Pseudomonas aeruginosa PA0243 Probable transcriptional regulator

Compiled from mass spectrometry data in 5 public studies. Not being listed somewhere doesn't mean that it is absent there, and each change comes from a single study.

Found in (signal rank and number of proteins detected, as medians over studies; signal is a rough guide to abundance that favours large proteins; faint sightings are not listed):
- cultured cells (Pseudomonas aeruginosa with Pseudomonas phage phiKZ) — #1900 of 2700 (1 study)
- cultured cells (Pseudomonas aeruginosa with Pseudomonas phage WCHPA-P1) — #2200 of 3400 (1 study)
- cultured cells — #2700 of 4100 (1 study)

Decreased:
- oxaborole-resistant mutant 5 vs wild type — Pseudomonas aeruginosa cultured in LB medium to early stationary phase — 1.8x (n=4)
- oxaborole-resistant mutant 7 vs wild type — Pseudomonas aeruginosa cultured in LB medium to early stationary phase — 1.9x (n=4)
- oxaborole-resistant mutant 10 vs wild type — Pseudomonas aeruginosa cultured in LB medium to early stationary phase — 3x (n=4)

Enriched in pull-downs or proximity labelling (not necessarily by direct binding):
- heme probe IW02 vs DMSO — probe-labelled, biotin-enriched proteins from Pseudomonas aeruginosa PAO1 cells — 100x (n=4)